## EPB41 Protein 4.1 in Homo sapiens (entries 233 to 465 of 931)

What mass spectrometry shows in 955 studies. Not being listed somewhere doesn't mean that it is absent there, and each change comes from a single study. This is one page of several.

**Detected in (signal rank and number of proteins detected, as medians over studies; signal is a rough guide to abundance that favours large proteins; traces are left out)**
- LNCaP AI cells: rank 2000 of 6700 (1 study)
- carotid atherosclerotic plaque: rank 1600 of 4400 (1 study)
- pancreas: rank 2000 of 6200 (3 studies, 1200 to 3200)
- colon: rank 1700 of 4400 (5 studies, 1200 to 2700)
- leukemic stem/progenitor cells: rank 2200 of 7800 (1 study)
- Mono-Mac-6 cells: rank 1900 of 6000 (1 study)
- H9 embryonic stem cells: rank 1700 of 4600 (1 study)
- decidua: rank 1100 of 1900 (1 study)
- KM12 cells: rank 1900 of 5500 (2 studies, 1600 to 2100)
- PSN1 cells: rank 2400 of 8900 (1 study)
- N/TERT-1 keratinocytes: rank 2100 of 6900 (1 study)
- Merkel cell carcinoma xenograft tumor (Homo sapiens with Mus musculus): rank 2600 of 11000 (1 study)
- ARPE-19 cells: rank 2300 of 8300 (1 study)
- colon submucosa/wall: rank 1400 of 3000 (1 study)
- MM6 cells: rank 2000 of 5900 (1 study)
- peripheral blood leukocytes: rank 1600 of 4100 (1 study)
- MOLT-16 cells: rank 1500 of 3400 (1 study)
- thyroid: rank 1100 of 1900 (1 study)
- LPS141 cells: rank 2100 of 6600 (1 study)
- dermal microvascular endothelial cells: rank 2100 of 6500 (1 study)
- hCMEC/D3 cells: rank 1900 of 5500 (2 studies, 510 to 3300)
- LS1034 cells: rank 2300 of 7900 (1 study)
- iPSC-derived microglia: rank 2100 of 6700 (2 studies, 1800 to 2500)
- Flp-In T-REx 293 cells: rank 2400 of 8300 (1 study)
- PeTa cells: rank 1600 of 3700 (1 study)
- NLF cells: rank 1500 of 3600 (1 study)
- right atrium: rank 1900 of 5200 (2 studies)
- oral squamous cell carcinoma: rank 1800 of 4600 (1 study)
- bone marrow leukemic blasts: rank 1200 of 2200 (1 study)
- prefrontal cortex: rank 2400 of 8500 (1 study)
- hESC-derived organoids: rank 2200 of 7200 (1 study)
- synovial membrane: rank 2200 of 7000 (1 study)
- SK-MEL-28 cells: rank 2700 of 11000 (1 study)
- LUHMES cells: rank 1800 of 4700 (2 studies, 1500 to 2100)
- frontal lobe: rank 1400 of 3000 (1 study)
- monocytes: rank 1600 of 3900 (1 study)
- OCI-AML2 cells: rank 2100 of 6100 (1 study)
- renal proximal tubular epithelial cells: rank 2300 of 7500 (1 study)
- Huh7 cells (Homo sapiens with Severe acute respiratory syndrome coronavirus 2): rank 2000 of 5900 (2 studies, 1900 to 2100)
- LNCaP cells: rank 2100 of 6400 (4 studies, 1600 to 2900)
- low-density neutrophils: rank 1500 of 3200 (1 study)
- colorectal cancer organoids: rank 2100 of 6300 (2 studies, 1200 to 3000)
- COR-L24 cells: rank 2500 of 8500 (1 study)
- microglia: rank 2300 of 7200 (1 study)
- ileum: rank 1600 of 3500 (1 study)
- heart left ventricle: rank 2200 of 6800 (2 studies, 1500 to 2900)
- hepatocyte spheroids: rank 1500 of 3200 (3 studies, 640 to 1900)
- liver: rank 1900 of 4800 (17 studies, middle half 1400 to 2400)
- brain: rank 1900 of 5100 (3 studies, 690 to 2000)
- dental pulp stem cells: rank 1800 of 4400 (1 study)
- colorectal tumor: rank 2100 of 6100 (3 studies, 1800 to 2600)
- GSC456 glioblastoma stem cells: rank 2300 of 7000 (1 study)
- urothelial cells (Homo sapiens with BK polyomavirus): rank 2300 of 7500 (1 study)
- peripheral blood leukemia cells: rank 2000 of 5600 (3 studies, 600 to 2400)
- endothelial cells: rank 1800 of 4300 (1 study)
- cultured breast cell line: rank 2300 of 6900 (1 study)
- gastric cancer cell lines: rank 2400 of 7500 (1 study)
- placental villi: rank 1500 of 3200 (1 study)
- Burkitt lymphoma tumor: rank 1900 of 4900 (1 study)
- urothelial cells: rank 2400 of 7500 (1 study)
- Flp-In 293 cells: rank 2400 of 7700 (1 study)
- A549-ACE2 cells: rank 2100 of 5700 (2 studies, 1100 to 3100)
- NCI-H292 cells: rank 2100 of 6000 (1 study)
- patient-derived tumoroids: rank 2200 of 6600 (1 study)
- type 2 skeletal muscle fibers: rank 1200 of 1900 (1 study)
- lung tumor: rank 1900 of 4700 (5 studies, 1000 to 2300)
- renal proximal tubular epithelial cells (Homo sapiens with BK polyomavirus): rank 2400 of 7500 (1 study)
- SW1463 cells: rank 2600 of 8600 (1 study)
- brainstem organoids: rank 1500 of 3000 (1 study)
- placental villi (Homo sapiens with Zika virus): rank 1600 of 3200 (1 study)
- kidney: rank 1600 of 3200 (5 studies, 1000 to 3000)
- thyroid gland: rank 1800 of 4100 (2 studies, 1300 to 2300)
- iris: rank 1500 of 2800 (1 study)
- WaGa cells (Homo sapiens with Merkel cell polyomavirus): rank 1800 of 4200 (1 study)
- muscle-tendon tissue: rank 1500 of 3000 (1 study)
- A549-ACE2 cells (Homo sapiens with Severe acute respiratory syndrome coronavirus 2): rank 2100 of 5700 (2 studies, 1200 to 3100)
- colon mucosa: rank 1800 of 4200 (3 studies, 640 to 2200)
- prostate tumor orthograft (Homo sapiens with Mus musculus): rank 1500 of 3100 (1 study)
- U1 cells (Homo sapiens with Human immunodeficiency virus 1): rank 2300 of 6400 (1 study)
- AML blasts: rank 2100 of 5800 (2 studies, 1900 to 2400)
- skeletal muscle: rank 1500 of 3000 (9 studies, middle half 1100 to 1900)
- neurons: rank 2100 of 5800 (1 study)
- HEK293 Flp-In cells: rank 2600 of 8400 (1 study)
- pancreatic tumor epithelium: rank 1600 of 3200 (1 study)
- RKO cells: rank 2200 of 5900 (7 studies, 1500 to 2400)
- adipose tissue mast cells: rank 1600 of 3000 (1 study)
- OPM-2 cells: rank 2600 of 8100 (1 study)
- pancreatic stroma: rank 2100 of 5300 (1 study)
- double-positive cells: rank 2200 of 5800 (1 study)
- type 1 skeletal muscle fibers: rank 1300 of 1900 (1 study)
- nasal mucosa: rank 1800 of 4000 (1 study)
- left ventricle: rank 2200 of 5600 (4 studies, 2000 to 3000)
- SIG-M5 cells: rank 2200 of 5800 (1 study)
- Huh7 cells: rank 2500 of 7400 (9 studies, middle half 1500 to 3400)
- bronchoalveolar lavage fluid: rank 1700 of 3300 (2 studies, 1300 to 2100)
- urinary bladder: rank 2000 of 4600 (1 study)
- bile duct: rank 2000 of 4600 (1 study)
- PC-3 cells: rank 2600 of 7500 (5 studies, 2400 to 3900)
- RD cells (Homo sapiens with Enterovirus A71): rank 1500 of 2600 (1 study)
- LP-1 cells: rank 2700 of 8100 (1 study)
- valve interstitial cells: rank 2600 of 7600 (1 study)
- SK-N-SH cells: rank 1700 of 3300 (1 study)
- skin: rank 1800 of 3400 (9 studies, middle half 800 to 2100)
- NB4 cells: rank 2100 of 4900 (2 studies, 1900 to 2300)
- esophagus: rank 2000 of 4600 (4 studies, 1400 to 2800)
- macrophages: rank 1900 of 3900 (1 study)
- KM12C cells: rank 2500 of 6800 (1 study)
- OCI cells: rank 1600 of 2900 (1 study)
- pancreatic tumor: rank 2600 of 7600 (3 studies, 1400 to 3000)
- HepG2 cells: rank 2500 of 6400 (18 studies, middle half 2000 to 2900)
- umbilical vein endothelial cells: rank 2400 of 6200 (2 studies, 1100 to 3700)
- giant cell tumor of bone cells: rank 2600 of 7000 (1 study)
- Huh1 cells: rank 2400 of 5900 (2 studies, 1900 to 2800)
- skin mast cells: rank 1700 of 2900 (1 study)
- cardiac organoids: rank 2500 of 6600 (1 study)
- monocyte-derived macrophages: rank 2400 of 5700 (3 studies, 2100 to 2900)
- CD8+ CAR-T cells: rank 2500 of 6400 (1 study)
- HepAD38 cells: rank 2100 of 4400 (1 study)
- CD34+ bone marrow cells: rank 2000 of 4100 (1 study)
- VL-17A cells: rank 2500 of 6100 (1 study)
- SUP-T1 cells: rank 1800 of 3100 (1 study)
- skeletal muscle fibers: rank 1600 of 2400 (1 study)
- EBC-1 cells: rank 2700 of 7100 (1 study)
- glioblastoma tumor: rank 1800 of 3100 (1 study)
- HCT116 cells: rank 2500 of 6000 (21 studies, middle half 1700 to 2800)
- myocardium: rank 1700 of 2800 (1 study)
- UPMD2 cells: rank 1800 of 3200 (1 study)
- colon goblet cells: rank 2600 of 6800 (1 study)
- RPMI-8226 cells: rank 2500 of 6200 (2 studies, 1800 to 3200)
- H441 cells: rank 2800 of 7600 (3 studies, 1900 to 2800)
- exocrine pancreas: rank 2500 of 5800 (2 studies, 2200 to 2700)
- colon organoids: rank 2400 of 5400 (2 studies, 1900 to 2800)
- breast tumor: rank 2500 of 5800 (2 studies, 1300 to 3700)
- liver metastasis: rank 2700 of 7000 (1 study)
- QBI-293 cells: rank 2700 of 7000 (1 study)
- HD-MB03 cells: rank 2200 of 4300 (2 studies, 1600 to 2700)
- SK-N-SH cells (Homo sapiens with Japanese encephalitis virus): rank 1900 of 3200 (1 study)
- primary hepatocytes: rank 2400 of 5400 (2 studies, 2300 to 2500)
- DAOY cells: rank 2600 of 5900 (2 studies, 2300 to 2800)
- SK-N-SH cells (Homo sapiens with West Nile virus): rank 1900 of 3200 (1 study)
- KM12SM cells: rank 2700 of 6700 (1 study)
- SU.86.86 cells: rank 3000 of 7900 (1 study)
- intestinal organoid monolayers (Homo sapiens with microbial community): rank 2700 of 6300 (1 study)
- 1BR3-hTERT cells: rank 2900 of 7400 (1 study)
- MKN45 cells: rank 1700 of 2400 (1 study)
- OE19 cells: rank 1900 of 3200 (1 study)
- NCI-H1568 cells: rank 2900 of 7200 (1 study)
- uterine fluid: rank 1700 of 2400 (1 study)
- colorectal adenoma: rank 2500 of 5200 (2 studies)
- MIA PaCa-2 cells: rank 2700 of 6100 (7 studies, 1700 to 3900)
- iPS cells: rank 2200 of 3800 (4 studies, 1900 to 3400)
- SF188 cells: rank 1800 of 2800 (1 study)
- stem cell-derived islets: rank 2400 of 4700 (1 study)
- MOLM-13 cells: rank 2700 of 5800 (3 studies, 2100 to 2900)
- substantia nigra: rank 2500 of 5000 (2 studies, 2400 to 2600)
- pheochromocytoma cells: rank 2100 of 3600 (1 study)
- olfactory mucosa: rank 2000 of 3300 (1 study)
- HFFF-TERT fibroblasts (Homo sapiens with Human betaherpesvirus 5): rank 3000 of 7000 (2 studies, 2200 to 3700)
- kidney cortex: rank 2800 of 6200 (1 study)
- OCI-AML3 cells: rank 2800 of 6000 (1 study)
- skin organoid epidermis: rank 3000 of 7100 (1 study)
- pancreatic duct-like organoids: rank 2600 of 5200 (2 studies, 2500 to 2700)
- SW480 cells: rank 3000 of 6900 (7 studies, 1300 to 4100)
- enteroids: rank 2900 of 6300 (1 study)
- BeWo b30 cells: rank 2300 of 4000 (1 study)
- MUTZ-3 cells: rank 2400 of 4200 (1 study)
- mammary xenograft tumor (Homo sapiens with Mus musculus): rank 3300 of 8100 (1 study)
- skin tumor: rank 3000 of 6500 (1 study)
- blood outgrowth endothelial cells: rank 3400 of 8300 (1 study)
- SK-N-BE(2)-C cells: rank 2500 of 4700 (1 study)
- MDA-MB-231 cells: rank 3100 of 7100 (8 studies, middle half 2600 to 3900)
- MCF10A cells: rank 3100 of 7200 (5 studies, 1900 to 4400)
- exocrine pancreas parenchyma: rank 2800 of 5900 (1 study)
- cardiac endothelial cells: rank 3400 of 8400 (1 study)
- HFFF-TERT fibroblasts (Homo sapiens with human cytomegalovirus): rank 3200 of 7300 (1 study)
- MDA-MB-468 cells: rank 3500 of 8800 (2 studies, 3100 to 3900)
- GAMG cells: rank 3100 of 7000 (2 studies, 2400 to 3800)
- pancreatic cancer cells: rank 2900 of 5900 (2 studies, 2200 to 3600)
- LS174T cells: rank 2900 of 6000 (1 study)
- NB1 cells: rank 3400 of 8300 (2 studies, 2600 to 4200)
- naive pluripotent stem cells: rank 2500 of 4300 (1 study)
- frontal cortex: rank 2700 of 5300 (2 studies, 2100 to 3400)
- MAST109 cells: rank 3500 of 8700 (1 study)
- A-498 cells: rank 3300 of 7400 (1 study)
- iPSC-derived myoblasts: rank 2900 of 5700 (1 study)
- IMR-32 cells: rank 2100 of 3200 (1 study)
- THP-1 cells: rank 3000 of 6100 (8 studies, middle half 2400 to 3800)
- MV4-11 cells: rank 3100 of 6700 (5 studies, 1900 to 4500)
- Mast97 cells: rank 3600 of 8700 (1 study)
- pericytes: rank 3100 of 6500 (1 study)
- synovial fibroblasts: rank 3000 of 6000 (1 study)
- U2OS cells: rank 3200 of 6700 (11 studies, middle half 2900 to 3300)
- head and neck squamous cell carcinoma tumor: rank 3700 of 9200 (1 study)
- KCNR cells: rank 3600 of 8700 (1 study)
- brainstem: rank 2500 of 4000 (1 study)
- iPSC-derived astrocytes: rank 3200 of 6800 (3 studies, 2000 to 3200)
- MCF7 and T47D cells: rank 3300 of 7400 (1 study)
- MD55A3 cells: rank 3400 of 7700 (1 study)
- prostate cancer organoids: rank 3300 of 7100 (1 study)
- osteoblasts: rank 3300 of 7100 (1 study)
- MCF7-TR cells: rank 2200 of 3100 (1 study)
- MCF-7 cells: rank 3300 of 7000 (16 studies, middle half 2800 to 4200)
- A549 cells (Homo sapiens with Influenza A virus): rank 3700 of 8800 (2 studies, 3300 to 4100)
- BT-549 cells: rank 3300 of 7200 (2 studies, 2300 to 4300)
- endothelial colony forming cells: rank 3600 of 8300 (1 study)
- hippocampus: rank 2700 of 4700 (2 studies, 2300 to 3200)
- HT-29 cells: rank 3400 of 7500 (5 studies, 2000 to 4400)
- SNU-C5 cells (Homo sapiens with Escherichia coli): rank 3800 of 9100 (1 study)
- cerebral cortex: rank 3100 of 6200 (2 studies, 2200 to 4000)
- SUM159PT cells: rank 3300 of 6800 (2 studies, 2800 to 3800)
- glioma stem cells: rank 3700 of 8500 (2 studies, 3200 to 4200)
- teratoma: rank 2300 of 3400 (1 study)
- HPAC cells: rank 3100 of 6100 (1 study)
- prostate cancer cells: rank 3700 of 8400 (2 studies, 3200 to 4100)
- aortic valve: rank 2500 of 3800 (1 study)
- Caco-2 cells: rank 3300 of 6800 (3 studies, 2600 to 3400)
- 22Rv1 cells: rank 3000 of 5600 (6 studies, 2100 to 3700)
- CHME3 cells: rank 2500 of 3800 (1 study)
- liver endothelial cells: rank 3700 of 8400 (1 study)
- U251 cells: rank 3300 of 6600 (2 studies, 2900 to 3700)
- fibroblasts (Homo sapiens with human cytomegalovirus): rank 3300 of 6600 (1 study)
- iPSC-derived cardiomyocyte differentiation culture: rank 2700 of 4400 (1 study)
- iPSC-derived cardioids: rank 2800 of 4600 (1 study)
- kidney tubules: rank 2900 of 5000 (1 study)
- pericytes (Homo sapiens with Severe acute respiratory syndrome coronavirus 2): rank 3300 of 6500 (1 study)
- Panc-1 cells: rank 3100 of 5900 (3 studies, 1400 to 5900)
- pericytes (Homo sapiens with Human immunodeficiency virus 1 with Severe acute respiratory syndrome coronavirus 2): rank 3300 of 6500 (1 study)
- pancreatic islets: rank 2800 of 4700 (3 studies, 1400 to 3000)
- heart: rank 2700 of 4300 (2 studies, 2600 to 2900)
- OVCAR-8 cells: rank 3300 of 6300 (2 studies, 2800 to 3800)
- HUVEC: rank 3600 of 7500 (4 studies, 96 to 4600)
- ChiPS4 cells: rank 2600 of 3900 (1 study)
- SNU-C5 cells: rank 3700 of 8000 (1 study)